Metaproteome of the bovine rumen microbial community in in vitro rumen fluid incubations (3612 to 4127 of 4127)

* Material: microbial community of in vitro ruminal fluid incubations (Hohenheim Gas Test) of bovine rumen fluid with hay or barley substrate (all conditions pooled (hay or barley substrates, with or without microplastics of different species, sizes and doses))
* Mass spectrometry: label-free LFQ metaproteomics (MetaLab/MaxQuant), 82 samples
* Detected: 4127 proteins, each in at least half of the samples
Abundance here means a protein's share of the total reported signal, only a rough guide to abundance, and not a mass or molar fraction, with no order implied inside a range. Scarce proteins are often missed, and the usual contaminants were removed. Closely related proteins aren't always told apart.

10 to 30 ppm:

| id | description |
| --- | --- |
| MGYG000290010_01447 | hypothetical protein |
| MGYG000290016_01757 | hypothetical protein |
| MGYG000290029_01061 | Lactaldehyde reductase |
| MGYG000290031_01070 | hypothetical protein |
| MGYG000290031_01460 | TonB-dependent receptor P39 |
| MGYG000290057_01453 | hypothetical protein |
| MGYG000290062_00615 | DNA-directed RNA polymerase subunit beta |
| MGYG000290073_01062 | Methionine--tRNA ligase |
| MGYG000290075_02513 | hypothetical protein |
| MGYG000290083_01439 | Isoprimeverose transporter |
| MGYG000290084_01635 | Spermidine/putrescine import ATP-binding protein PotA |
| MGYG000290092_00025 | Transketolase |
| MGYG000290116_02530 | Beta-glucosidase BoGH3B |
| MGYG000290124_01662 | hypothetical protein |
| MGYG000290124_01951 | Altronate oxidoreductase |
| MGYG000290124_02086 | hypothetical protein |
| MGYG000290124_02147 | Glycogen phosphorylase |
| MGYG000290134_01407 | hypothetical protein |
| MGYG000290139_01201 | DNA-directed RNA polymerase subunit alpha |
| MGYG000290157_01344 | ATP synthase subunit a |
| MGYG000290191_00773 | Multidrug resistance protein MdtE |
| MGYG000290217_02341 | hypothetical protein |
| MGYG000290237_00066 | TonB-dependent receptor P39 |
| MGYG000290237_02028 | hypothetical protein |
| MGYG000290270_01772 | hypothetical protein |
| MGYG000290273_00025 | hypothetical protein |
| MGYG000290273_01392 | Transketolase |
| MGYG000290283_02723 | 50S ribosomal protein L15 |
| MGYG000290301_01085 | hypothetical protein |
| MGYG000290311_00143 | Elongation factor Tu |
| MGYG000290352_01022 | hypothetical protein |
| MGYG000290396_00092 | TonB-dependent receptor P3 |
| MGYG000290396_00768 | hypothetical protein |
| MGYG000290397_01382 | 2-oxoglutarate oxidoreductase subunit KorA |
| MGYG000290397_01583 | Reverse rubrerythrin-2 |
| MGYG000290400_01386 | hypothetical protein |
| MGYG000290422_00652 | hypothetical protein |
| MGYG000290436_00984 | Leu/Ile/Val-binding protein |
| MGYG000290451_00157 | Bifunctional chorismate mutase/prephenate dehydratase |
| MGYG000290451_01428 | Protein translocase subunit SecD |
| MGYG000290491_00590 | Galactokinase |
| MGYG000290524_01829 | Pyrophosphate--fructose 6-phosphate 1-phosphotransferase |
| MGYG000290534_00006 | tRNA-2-methylthio-N(6)-dimethylallyladenosine synthase |
| MGYG000290544_01165 | 60 kDa chaperonin |
| MGYG000290562_02436 | Aldehyde-alcohol dehydrogenase |
| MGYG000290574_01812 | DNA-directed RNA polymerase subunit alpha |
| MGYG000290593_01885 | Putative alkyl/aryl-sulfatase YjcS |
| MGYG000290597_00663 | hypothetical protein |
| MGYG000290603_00290 | SusD-like protein P2 |
| MGYG000290604_00092 | hypothetical protein |
| MGYG000290604_01127 | GDP-L-fucose synthase |
| MGYG000290636_01280 | 2-oxoglutarate oxidoreductase subunit KorA |
| MGYG000290646_00740 | Alanine--tRNA ligase |
| MGYG000290661_01100 | hypothetical protein |
| MGYG000290662_01362 | Flagellar filament 33 kDa core protein |
| MGYG000290679_00214 | 30S ribosomal protein S5 |
| MGYG000290706_00314 | hypothetical protein |
| MGYG000290728_01145 | Uridylate kinase |
| MGYG000290769_00725 | hypothetical protein |
| MGYG000290790_00679 | Polyol:NADP oxidoreductase |
| MGYG000290790_01862 | Aldose 1-epimerase |
| MGYG000290794_02714 | hypothetical protein |
| MGYG000290800_01461 | Tol-Pal system protein TolR |
| MGYG000290819_00957 | Transcription termination/antitermination protein NusA |
| MGYG000290833_01208 | 50S ribosomal protein L7/L12 |
| MGYG000290833_01697 | Protein translocase subunit SecD |
| MGYG000290846_01293 | Macrolide export protein MacA |
| MGYG000290852_02428 | Caffeyl-CoA reductase-Etf complex subunit CarE |
| MGYG000290857_02400 | Vitamin B12 import ATP-binding protein BtuD |
| MGYG000290858_00464 | Triosephosphate isomerase |
| MGYG000290891_01078 | TonB-dependent receptor SusC |
| MGYG000290904_00182 | hypothetical protein |
| MGYG000290908_01420 | Formate--tetrahydrofolate ligase |
| MGYG000290939_00243 | hypothetical protein |
| MGYG000290980_01626 | Phosphoglycerate kinase |
| MGYG000290990_01811 | Tagatose-6-phosphate kinase |
| MGYG000290994_00312 | O-acetyl-L-homoserine sulfhydrylase |
| MGYG000290996_01216 | Ferredoxin--NADP reductase |
| MGYG000291009_00733 | TonB-dependent receptor P3 |
| MGYG000291042_01950 | 30S ribosomal protein S2 |
| MGYG000291090_00872 | 50S ribosomal protein L23 |
| MGYG000291121_02255 | Peptidyl-tRNA hydrolase |
| MGYG000291154_02074 | 50S ribosomal protein L9 |
| MGYG000291243_01613 | hypothetical protein |
| MGYG000291243_02185 | hypothetical protein |
| MGYG000291246_00179 | Oligopeptide-binding protein SarA |
| MGYG000291250_00905 | Na(+)-translocating NADH-quinone reductase subunit A |
| MGYG000291271_00270 | Ion-translocating oxidoreductase complex subunit B |
| MGYG000291271_00429 | Argininosuccinate synthase |
| MGYG000291297_01318 | Fumarate reductase flavoprotein subunit |
| MGYG000291339_00055 | Glycerol kinase |
| MGYG000291343_01666 | hypothetical protein |
| MGYG000291348_00996 | Polyribonucleotide nucleotidyltransferase |
| MGYG000291367_00816 | RNA polymerase-binding transcription factor DksA |
| MGYG000291405_00396 | Pyruvate:ferredoxin oxidoreductase |
| MGYG000291414_00034 | Type II secretion system protein F |
| MGYG000291427_01014 | hypothetical protein |
| MGYG000291434_00070 | DNA-directed RNA polymerase subunit beta |
| MGYG000291441_01464 | TonB-dependent receptor SusC |
| MGYG000291456_01711 | V-type sodium ATPase subunit B |
| MGYG000291467_01331 | 60 kDa chaperonin |
| MGYG000291470_01660 | Argininosuccinate synthase |
| MGYG000291477_00870 | hypothetical protein |
| MGYG000291484_02608 | hypothetical protein |
| MGYG000291501_02284 | Glycogen biosynthesis protein GlgD |
| MGYG000291541_00636 | hypothetical protein |
| MGYG000291563_00453 | CheY-P phosphatase CheC |
| MGYG000291574_00021 | GDP-mannose 6-dehydrogenase |
| MGYG000291574_03196 | D-galactose-binding periplasmic protein |
| MGYG000291589_01806 | Glyceraldehyde-3-phosphate dehydrogenase |
| MGYG000291632_00302 | 2-dehydro-3-deoxy-D-gluconate 5-dehydrogenase |
| MGYG000291636_00457 | Phosphoglucomutase |
| MGYG000291645_00118 | Na(+)-translocating NADH-quinone reductase subunit C |
| MGYG000291689_00192 | ATP-dependent Clp protease ATP-binding subunit ClpC |
| MGYG000291689_01749 | hypothetical protein |
| MGYG000291689_02110 | TonB-dependent receptor SusC |
| MGYG000291691_02311 | hypothetical protein |
| MGYG000291691_03339 | hypothetical protein |
| MGYG000291702_02115 | 50S ribosomal protein L25 |
| MGYG000291702_02399 | Phosphoenolpyruvate carboxykinase (ATP) |
| MGYG000291718_00709 | Elongation factor Tu |
| MGYG000291721_00220 | hypothetical protein |
| MGYG000291730_02385 | Na(+)-translocating NADH-quinone reductase subunit F |
| MGYG000291743_01931 | hypothetical protein |
| MGYG000291752_01717 | hypothetical protein |
| MGYG000291763_00057 | 60 kDa chaperonin |
| MGYG000291769_00271 | SusD-like protein P38 |
| MGYG000291769_00723 | Outer membrane protein 40 |
| MGYG000291781_00776 | hypothetical protein |
| MGYG000291783_00032 | hypothetical protein |
| MGYG000291796_01671 | putative oxidoreductase UxuB |
| MGYG000291821_00744 | Phosphoglycerate kinase |
| MGYG000291821_02729 | hypothetical protein |
| MGYG000291822_00902 | hypothetical protein |
| MGYG000291881_01267 | hypothetical protein |
| MGYG000291894_01301 | NADP-reducing hydrogenase subunit HndC |
| MGYG000291894_01614 | hypothetical protein |
| MGYG000291911_00665 | DNA-directed RNA polymerase subunit beta |
| MGYG000291921_00527 | V-type ATP synthase alpha chain |
| MGYG000291923_00927 | UDP-N-acetyl-D-mannosamine dehydrogenase |
| MGYG000291927_01095 | 50S ribosomal protein L6 |
| MGYG000291954_00855 | Protein RecA |
| MGYG000291975_00763 | O-acetyl-L-homoserine sulfhydrylase |
| MGYG000291989_01432 | Phosphoenolpyruvate carboxykinase (ATP) |
| MGYG000292008_01591 | 30S ribosomal protein S8 |
| MGYG000292008_02330 | 5-methyltetrahydropteroyltriglutamate--homocysteine methyltransferase |
| MGYG000292013_01662 | ATP phosphoribosyltransferase |
| MGYG000292032_00974 | V-type sodium ATPase catalytic subunit A |
| MGYG000292054_01344 | putative protein |
| MGYG000292074_00284 | Elongation factor Tu |
| MGYG000292089_00297 | Orotidine 5-phosphate decarboxylase |
| MGYG000292089_00381 | Elongation factor G |
| MGYG000292096_01015 | Elongation factor Tu |
| MGYG000292108_01268 | hypothetical protein |
| MGYG000292108_01310 | hypothetical protein |
| MGYG000292108_01898 | hypothetical protein |
| MGYG000292114_00692 | ATP synthase subunit beta |
| MGYG000292132_00340 | Urocanate reductase |
| MGYG000292132_00461 | Uronate isomerase |
| MGYG000292132_02242 | Transcription termination/antitermination protein NusA |
| MGYG000292160_01267 | TonB-dependent receptor P3 |
| MGYG000292185_00440 | Protein translocase subunit SecD |
| MGYG000292196_01874 | Glucose-6-phosphate isomerase |
| MGYG000292204_00775 | Cell division coordinator CpoB |
| MGYG000292204_02072 | hypothetical protein |
| MGYG000292214_00568 | Deoxyhypusine synthase-like protein |
| MGYG000292224_01138 | Replication-associated recombination protein A |
| MGYG000292224_02145 | hypothetical protein |
| MGYG000292249_02042 | 60 kDa chaperonin |
| MGYG000292299_01227 | Chaperone protein ClpB |
| MGYG000292302_01828 | L-threonine ammonia-lyase |
| MGYG000292302_02036 | Lactaldehyde reductase |
| MGYG000292305_02054 | hypothetical protein |
| MGYG000292322_01443 | Gnt-II system L-idonate transporter |
| MGYG000292331_01347 | Phenylacetate-coenzyme A ligase |
| MGYG000292332_01874 | 4-hydroxy-tetrahydrodipicolinate synthase |
| MGYG000292338_00656 | Triosephosphate isomerase |
| MGYG000292361_00981 | Fructose-bisphosphate aldolase |
| MGYG000292375_00758 | Pyruvate:ferredoxin oxidoreductase |
| MGYG000292404_00469 | Type II pantothenate kinase |
| MGYG000292407_00599 | hypothetical protein |
| MGYG000292464_01445 | Leu/Ile/Val-binding protein |
| MGYG000292464_01670 | Twitching mobility protein |
| MGYG000292501_00119 | Cell shape-determining protein Mbl |
| MGYG000292501_00340 | Acetolactate synthase large subunit |
| MGYG000292505_02144 | Lipoprotein LipO |
| MGYG000292510_02051 | Serine hydroxymethyltransferase |
| MGYG000292527_00795 | hypothetical protein |
| MGYG000292531_01120 | Multiple sugar-binding periplasmic receptor ChvE |
| MGYG000292546_03030 | Transcription termination/antitermination protein NusG |
| MGYG000292549_01516 | Iron-sulfur cluster carrier protein |
| MGYG000292607_01293 | NADH-dependent phenylglyoxylate dehydrogenase subunit gamma |
| MGYG000292631_00204 | Replicative DNA helicase |
| MGYG000292641_00601 | Lactaldehyde reductase |
| MGYG000292645_02538 | DNA-binding protein HU-beta |
| MGYG000292662_02059 | Aldehyde-alcohol dehydrogenase |
| MGYG000292676_00630 | Triosephosphate isomerase |
| MGYG000292704_00663 | TonB-dependent receptor P3 |
| MGYG000292726_01324 | Inner membrane protein YqiK |
| MGYG000292726_01347 | hypothetical protein |
| MGYG000292739_02287 | Adaptive-response sensory-kinase SasA |
| MGYG000292773_01111 | Tryptophan synthase beta chain |
| MGYG000292808_00613 | Phosphate acetyltransferase |
| MGYG000292848_01483 | Fumarate hydratase class I, aerobic |
| MGYG000292872_00052 | Lipopolysaccharide export system ATP-binding protein LptB |
| MGYG000292875_01295 | hypothetical protein |
| MGYG000292876_01940 | Purine nucleoside phosphoramidase |
| MGYG000292877_03182 | hypothetical protein |
| MGYG000292888_01179 | Argininosuccinate synthase |
| MGYG000292895_00020 | TonB-dependent receptor P3 |
| MGYG000292907_01786 | TonB-dependent receptor SusC |
| MGYG000292912_01503 | 50S ribosomal protein L20 |
| MGYG000292913_00075 | Methionine--tRNA ligase |
| MGYG000292935_00386 | hypothetical protein |
| MGYG000292935_00468 | Polyribonucleotide nucleotidyltransferase |
| MGYG000292945_01238 | Transaldolase |
| MGYG000292969_00196 | UDP-N-acetyl-D-glucosamine 6-dehydrogenase |
| MGYG000292976_00399 | hypothetical protein |
| MGYG000292984_01302 | ATP-dependent zinc metalloprotease FtsH |
| MGYG000292986_00582 | Methylmalonyl-CoA mutase |
| MGYG000293007_01233 | Cytosol non-specific dipeptidase |
| MGYG000293020_00430 | Enolase |
| MGYG000293046_01365 | DNA-binding protein HU |
| MGYG000293054_00968 | Outer membrane protein 41 |
| MGYG000293084_01082 | hypothetical protein |
| MGYG000293098_01596 | 50S ribosomal protein L10 |
| MGYG000293103_00193 | Long-chain-fatty-acid--CoA ligase FadD15 |
| MGYG000293122_00920 | Proton/glutamate-aspartate symporter |
| MGYG000293128_00786 | Spermidine/putrescine import ATP-binding protein PotA |
| MGYG000293145_00414 | Cell division protein FtsA |
| MGYG000293236_01774 | Pyruvate:ferredoxin oxidoreductase |
| MGYG000293240_02114 | 30S ribosomal protein S13 |
| MGYG000293251_00330 | Outer membrane protein 40 |
| MGYG000293252_00709 | hypothetical protein |
| MGYG000293252_01662 | NADP-dependent malic enzyme |
| MGYG000293263_01300 | Outer membrane protein A |
| MGYG000293294_00672 | Chaperone protein HtpG |
| MGYG000293303_01264 | V-type sodium ATPase subunit B |
| MGYG000293322_00312 | Maltodextrin phosphorylase |
| MGYG000293338_00551 | TonB-dependent receptor P26 |
| MGYG000293345_00810 | hypothetical protein |
| MGYG000293356_00228 | GTP cyclohydrolase 1 |
| MGYG000293481_02578 | hypothetical protein |
| MGYG000293486_01750 | hypothetical protein |
| MGYG000293505_01969 | hypothetical protein |
| MGYG000293561_01364 | 50S ribosomal protein L28 |
| MGYG000293576_00084 | ATP-dependent DNA helicase RecG |
| MGYG000293593_00069 | Elongation factor Ts |
| MGYG000293605_01125 | hypothetical protein |
| MGYG000293621_01165 | Reverse rubrerythrin-1 |
| MGYG000293625_01730 | DNA-binding protein HU 1 |
| MGYG000293663_02970 | Biosynthetic arginine decarboxylase |
| MGYG000293691_00092 | Beta-glucosidase BoGH3B |
| MGYG000293691_00173 | Vitamin B12 import ATP-binding protein BtuD |
| MGYG000293691_01123 | hypothetical protein |
| MGYG000293726_01857 | hypothetical protein |
| MGYG000293802_01197 | SusD-like protein P2 |
| MGYG000293806_00760 | Periplasmic alpha-galactoside-binding protein |
| MGYG000293806_01510 | Lipoprotein LipO |
| MGYG000293822_01752 | hypothetical protein |
| MGYG000293822_02272 | hypothetical protein |
| MGYG000293824_00508 | Glyceraldehyde-3-phosphate dehydrogenase A |
| MGYG000293837_00086 | Phosphoglycerate kinase |
| MGYG000293874_02163 | TonB-dependent receptor SusC |
| MGYG000293877_00899 | 30S ribosomal protein S12 |
| MGYG000293890_01664 | hypothetical protein |
| MGYG000293918_01225 | putative glycine dehydrogenase (decarboxylating) subunit 2 |
| MGYG000293941_00891 | Anaerobic nitric oxide reductase flavorubredoxin |
| MGYG000293966_01721 | hypothetical protein |
| MGYG000293970_00355 | hypothetical protein |
| MGYG000293979_00899 | Methylmalonyl-CoA mutase large subunit |
| MGYG000293998_01111 | Holliday junction ATP-dependent DNA helicase RuvB |
| MGYG000294001_00220 | Acyl-CoA dehydrogenase, short-chain specific |
| MGYG000294011_02235 | Leu/Ile/Val-binding protein |
| MGYG000294025_00028 | Pyrophosphate--fructose 6-phosphate 1-phosphotransferase |
| MGYG000294031_01350 | DNA-directed RNA polymerase subunit beta |
| MGYG000294043_00863 | 50S ribosomal protein L10 |
| MGYG000294065_00532 | Elongation factor G |
| MGYG000294065_00953 | Manganese-dependent inorganic pyrophosphatase |
| MGYG000294084_00243 | hypothetical protein |
| MGYG000294091_02287 | 30S ribosomal protein S2 |
| MGYG000294095_02528 | 3-hydroxybutyryl-CoA dehydrogenase |
| MGYG000294096_01142 | hypothetical protein |
| MGYG000294105_01160 | Multidrug export protein EmrA |
| MGYG000294105_01284 | TonB-dependent receptor P26 |
| MGYG000294130_00159 | Elongation factor G |
| MGYG000294130_01734 | hypothetical protein |
| MGYG000294139_01229 | Inner membrane protein YqiK |
| MGYG000294143_02838 | hypothetical protein |
| MGYG000294145_00272 | Bifunctional PGK/TIM |
| MGYG000294157_01287 | 2-oxoglutarate oxidoreductase subunit KorA |
| MGYG000294167_01203 | hypothetical protein |
| MGYG000294185_01439 | hypothetical protein |
| MGYG000294185_02294 | hypothetical protein |
| MGYG000294185_02488 | hypothetical protein |
| MGYG000294201_02191 | Arginine--tRNA ligase |
| MGYG000294208_01426 | Proton-translocating ferredoxin:NAD(+) oxidoreductase complex subunit C |
| MGYG000294227_00304 | DNA-binding protein HU |
| MGYG000294233_02606 | hypothetical protein |
| MGYG000294237_00414 | 3-ketoacyl-CoA thiolase |
| MGYG000294252_00351 | 60 kDa chaperonin |
| MGYG000294261_00640 | 30S ribosomal protein S3 |
| MGYG000294267_00443 | Outer membrane protein A |
| MGYG000294278_00562 | hypothetical protein |
| MGYG000294278_01780 | hypothetical protein |
| MGYG000294306_00141 | Proline--tRNA ligase |
| MGYG000294314_00355 | hypothetical protein |
| MGYG000294344_02659 | hypothetical protein |
| MGYG000294360_01454 | hypothetical protein |
| MGYG000294364_01347 | HPr-like protein Crh |
| MGYG000294439_01154 | hypothetical protein |
| MGYG000294486_00134 | hypothetical protein |
| MGYG000294490_01801 | Fructose-bisphosphate aldolase |
| MGYG000294517_01644 | Transcriptional repressor NrdR |
| MGYG000294529_01469 | Caffeyl-CoA reductase-Etf complex subunit CarD |
| MGYG000294555_01697 | Pyruvate synthase subunit PorC |
| MGYG000294565_00245 | Adenylosuccinate synthetase |
| MGYG000294584_00514 | Regulatory protein AsnC |
| MGYG000294626_01268 | CheY-P phosphatase CheX |
| MGYG000294711_01944 | Energy-dependent translational throttle protein EttA |
| MGYG000294711_02473 | Histidinol dehydrogenase |
| MGYG000294723_00828 | Phosphoenolpyruvate carboxykinase (ATP) |
| MGYG000294734_01301 | 50S ribosomal protein L28 |
| MGYG000294750_01562 | Phosphoenolpyruvate carboxykinase (ATP) |
| MGYG000294752_00070 | TonB-dependent receptor SusC |
| MGYG000294762_01544 | Na(+)-translocating NADH-quinone reductase subunit A |
| MGYG000294786_01014 | 50S ribosomal protein L2 |
| MGYG000294789_02500 | 50S ribosomal protein L3 |
| MGYG000294799_02474 | Putrescine-binding periplasmic protein SpuD |
| MGYG000294802_01676 | hypothetical protein |
| MGYG000294835_01712 | Phthiodiolone/phenolphthiodiolone dimycocerosates ketoreductase |
| MGYG000294874_00874 | Aldehyde-alcohol dehydrogenase |
| MGYG000294878_00656 | TonB-dependent receptor P39 |
| MGYG000294887_00587 | Multiple sugar-binding periplasmic protein SbpA |
| MGYG000294893_01910 | PTS system mannose-specific EIIC component |
| MGYG000294905_01054 | hypothetical protein |
| MGYG000294909_01794 | 50S ribosomal protein L18 |
| MGYG000294933_00719 | Oxaloacetate decarboxylase beta chain |
| MGYG000294943_00165 | hypothetical protein |
| MGYG000295002_01042 | hypothetical protein |
| MGYG000295002_01609 | Sensory transduction protein regX3 |
| MGYG000295004_01134 | O-acetyl-L-homoserine sulfhydrylase |
| MGYG000295004_01312 | Dihydroxy-acid dehydratase |
| MGYG000295039_00109 | 30S ribosomal protein S5 |
| MGYG000295039_01213 | Oligosaccharides import ATP-binding protein MsmX |
| MGYG000295052_00584 | Protein translocase subunit SecA |
| MGYG000295052_00650 | hypothetical protein |
| MGYG000295052_00792 | DNA-directed RNA polymerase subunit beta |
| MGYG000295107_00541 | ATP-dependent Clp protease ATP-binding subunit ClpX |
| MGYG000295114_00312 | ATP synthase subunit alpha |
| MGYG000295114_00882 | DNA-directed RNA polymerase subunit beta |
| MGYG000295114_01683 | PTS system sorbose-specific EIIB component |
| MGYG000295114_02065 | Adenylosuccinate lyase |
| MGYG000295114_02136 | Single-stranded DNA-binding protein |
| MGYG000295140_00895 | hypothetical protein |
| MGYG000295148_00943 | hypothetical protein |
| MGYG000295148_01275 | Putative acetolactate synthase small subunit |
| MGYG000295159_01125 | hypothetical protein |
| MGYG000295208_01229 | L-arabinose isomerase |
| MGYG000295221_01947 | hypothetical protein |
| MGYG000295221_02035 | hypothetical protein |
| MGYG000295243_01048 | hypothetical protein |
| MGYG000295245_01540 | TonB-dependent receptor SusC |
| MGYG000295248_01606 | Outer membrane protein 41 |
| MGYG000295254_00835 | Serine--tRNA ligase |
| MGYG000295286_00141 | D-galactose-binding periplasmic protein |
| MGYG000295286_00184 | Pyruvate, phosphate dikinase |
| MGYG000295311_02008 | Xylose isomerase |
| MGYG000295314_00314 | hypothetical protein |
| MGYG000295325_00840 | hypothetical protein |
| MGYG000295325_01325 | Long-chain-fatty-acid--CoA ligase |
| MGYG000295347_01896 | hypothetical protein |
| MGYG000295356_00943 | ATP phosphoribosyltransferase |
| MGYG000295370_00384 | Ribose import binding protein RbsB |
| MGYG000295372_00341 | 50S ribosomal protein L2 |
| MGYG000295385_02135 | NADP-specific glutamate dehydrogenase |
| MGYG000295392_01222 | TonB-dependent receptor P3 |
| MGYG000295398_01625 | 60 kDa chaperonin |
| MGYG000295411_01534 | ATP phosphoribosyltransferase |
| MGYG000295442_00910 | Elongation factor Tu |
| MGYG000295472_00140 | Ribose-phosphate pyrophosphokinase |
| MGYG000295491_00513 | 30S ribosomal protein S13 |
| MGYG000295499_00611 | hypothetical protein |
| MGYG000295526_00051 | Pyruvate synthase subunit PorC |
| MGYG000295529_02385 | hypothetical protein |
| MGYG000295536_01667 | Triosephosphate isomerase |
| MGYG000295539_00075 | Polyribonucleotide nucleotidyltransferase |
| MGYG000295568_00878 | hypothetical protein |
| MGYG000295577_01957 | 30S ribosomal protein S2 |

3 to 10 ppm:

| id | protein |
| --- | --- |
| MGYG000290049_00172 | Phosphoserine aminotransferase |
| MGYG000290065_00236 | Cell division protein FtsZ |
| MGYG000290109_00129 | Chemotaxis protein CheA |
| MGYG000290124_02718 | Long-chain-fatty-acid--CoA ligase FadD15 |
| MGYG000290124_03228 | Pyrophosphate--fructose 6-phosphate 1-phosphotransferase |
| MGYG000290124_03301 | Thermostable beta-glucosidase B |
| MGYG000290137_00837 | Enolase |
| MGYG000290217_00427 | hypothetical protein |
| MGYG000290222_02024 | DNA-directed RNA polymerase subunit beta |
| MGYG000290229_00063 | Glycogen synthase |
| MGYG000290237_02373 | 50S ribosomal protein L15 |
| MGYG000290256_02232 | Protein translocase subunit SecY |
| MGYG000290260_00891 | Xylulose kinase |
| MGYG000290294_00874 | Outer membrane protein A |
| MGYG000290304_00627 | 50S ribosomal protein L2 |
| MGYG000290304_00646 | 50S ribosomal protein L7/L12 |
| MGYG000290352_01500 | hypothetical protein |
| MGYG000290379_01695 | Peptidoglycan-associated lipoprotein |
| MGYG000290399_01424 | hypothetical protein |
| MGYG000290400_01581 | Na(+)-translocating NADH-quinone reductase subunit B |
| MGYG000290404_01057 | 50S ribosomal protein L10 |
| MGYG000290515_02329 | 4-deoxy-L-threo-5-hexosulose-uronate ketol-isomerase |
| MGYG000290526_00952 | O-acetyl-L-homoserine sulfhydrylase |
| MGYG000290540_01048 | hypothetical protein |
| MGYG000290562_00271 | DNA-directed RNA polymerase subunit beta |
| MGYG000290562_00535 | O-acetyl-L-homoserine sulfhydrylase 1 |
| MGYG000290570_01297 | 60 kDa chaperonin |
| MGYG000290632_00127 | Nucleoside diphosphate kinase |
| MGYG000290686_00498 | hypothetical protein |
| MGYG000290702_02394 | Inosine-5-monophosphate dehydrogenase |
| MGYG000290708_00875 | DNA-directed RNA polymerase subunit beta |
| MGYG000290708_00876 | DNA-directed RNA polymerase subunit beta |
| MGYG000290728_00358 | 3-isopropylmalate dehydratase large subunit |
| MGYG000290761_01292 | Cell division protein FtsZ |
| MGYG000290784_00149 | hypothetical protein |
| MGYG000290794_02363 | hypothetical protein |
| MGYG000290984_01038 | Ribose import binding protein RbsB |
| MGYG000291021_00164 | NADP-reducing hydrogenase subunit HndC |
| MGYG000291087_01290 | D-galactose-binding periplasmic protein |
| MGYG000291090_00282 | hypothetical protein |
| MGYG000291121_01473 | Cell division protein FtsA |
| MGYG000291154_00862 | Peptidoglycan-associated lipoprotein |
| MGYG000291359_02422 | Putative pyruvate, phosphate dikinase regulatory protein |
| MGYG000291361_02190 | Phosphoglucomutase |
| MGYG000291497_01092 | DNA-binding protein HU |
| MGYG000291514_00333 | Oxaloacetate decarboxylase alpha chain |
| MGYG000291704_01681 | 2-oxoglutarate oxidoreductase subunit KorA |
| MGYG000291721_00223 | hypothetical protein |
| MGYG000291814_02196 | 60 kDa chaperonin |
| MGYG000291835_01526 | hypothetical protein |
| MGYG000291894_00597 | 60 kDa chaperonin |
| MGYG000291952_01126 | Signal recognition particle protein |
| MGYG000291997_00234 | Phosphoserine aminotransferase |
| MGYG000292023_02557 | hypothetical protein |
| MGYG000292091_01832 | Aminopeptidase E |
| MGYG000292100_01166 | hypothetical protein |
| MGYG000292111_01001 | Formyltransferase/hydrolase complex Fhc subunit A |
| MGYG000292159_01394 | 6-phosphogluconate dehydrogenase, decarboxylating |
| MGYG000292160_01962 | Elongation factor G |
| MGYG000292182_00363 | hypothetical protein |
| MGYG000292323_01860 | 50S ribosomal protein L19 |
| MGYG000292332_00387 | hypothetical protein |
| MGYG000292375_00887 | Vitamin B12 import ATP-binding protein BtuD |
| MGYG000292495_00486 | RNA polymerase sigma factor SigA |
| MGYG000292690_00585 | hypothetical protein |
| MGYG000292728_02630 | hypothetical protein |
| MGYG000292888_02416 | Glucose/galactose-binding lipoprotein |
| MGYG000292916_00014 | 60 kDa chaperonin |
| MGYG000292930_00993 | hypothetical protein |
| MGYG000292930_01908 | Beta-glucuronidase |
| MGYG000293007_00976 | hypothetical protein |
| MGYG000293049_01520 | hypothetical protein |
| MGYG000293103_00613 | hypothetical protein |
| MGYG000293107_01881 | hypothetical protein |
| MGYG000293160_01727 | hypothetical protein |
| MGYG000293160_02120 | TonB-dependent receptor P39 |
| MGYG000293165_00220 | hypothetical protein |
| MGYG000293189_01540 | Aspartate-semialdehyde dehydrogenase 2 |
| MGYG000293209_00953 | D-proline reductase proprotein PrdA |
| MGYG000293294_01196 | hypothetical protein |
| MGYG000293302_00329 | hypothetical protein |
| MGYG000293415_02561 | hypothetical protein |
| MGYG000293463_00587 | Elongation factor Tu |
| MGYG000293474_00048 | 60 kDa chaperonin |
| MGYG000293533_01525 | Elongation factor 4 |
| MGYG000293567_00506 | Elongation factor P |
| MGYG000293598_00996 | hypothetical protein |
| MGYG000293656_01854 | 60 kDa chaperonin |
| MGYG000293670_00518 | hypothetical protein |
| MGYG000293737_01452 | hypothetical protein |
| MGYG000293775_00695 | Fumarate hydratase class I, aerobic |
| MGYG000293790_00292 | hypothetical protein |
| MGYG000293806_01657 | Putative ABC transporter substrate-binding protein YesO |
| MGYG000293822_00998 | TonB-dependent receptor SusC |
| MGYG000293845_01794 | 50S ribosomal protein L24 |
| MGYG000293910_01877 | O-acetyl-L-homoserine sulfhydrylase |
| MGYG000293933_01188 | Glutamine synthetase |
| MGYG000293935_00371 | Twitching mobility protein |
| MGYG000293979_01043 | Potassium-transporting ATPase ATP-binding subunit |
| MGYG000294143_02604 | Large-conductance mechanosensitive channel |
| MGYG000294203_00507 | Valine--tRNA ligase |
| MGYG000294253_01770 | Xylose isomerase |
| MGYG000294257_00592 | TonB-dependent receptor P39 |
| MGYG000294410_01579 | Ribonuclease R |
| MGYG000294417_01103 | Elongation factor Ts, mitochondrial |
| MGYG000294486_01735 | DNA-directed RNA polymerase subunit beta |
| MGYG000294505_01294 | PTS system sorbose-specific EIIB component |
| MGYG000294565_01534 | hypothetical protein |
| MGYG000294713_02394 | 3-isopropylmalate dehydratase large subunit |
| MGYG000294878_00498 | Outer membrane protein OprM |
| MGYG000294908_01750 | 3-isopropylmalate dehydratase large subunit |
| MGYG000294941_01567 | 50S ribosomal protein L10 |
| MGYG000295038_01569 | Large-conductance mechanosensitive channel |
| MGYG000295114_00421 | Methyl-accepting chemotaxis protein 4 |
| MGYG000295114_02654 | PTS system fructose-specific EIIABC component |
| MGYG000295120_00092 | Chemotaxis protein CheA |
| MGYG000295178_00539 | hypothetical protein |
| MGYG000295183_00339 | Outer membrane protein 40 |
| MGYG000295286_00286 | hypothetical protein |
| MGYG000295286_00784 | Enolase |
| MGYG000295297_00812 | hypothetical protein |
| MGYG000295505_00464 | DNA-binding protein HU 1 |
| MGYG000295541_01633 | D-tagatose-1,6-bisphosphate aldolase subunit GatY |

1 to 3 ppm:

| id | description |
| --- | --- |
| MGYG000290337_00944 | 50S ribosomal protein L7/L12 |
| MGYG000291091_00527 | Glucose-6-phosphate isomerase |
| MGYG000291932_01456 | hypothetical protein |
| MGYG000295424_00701 | hypothetical protein |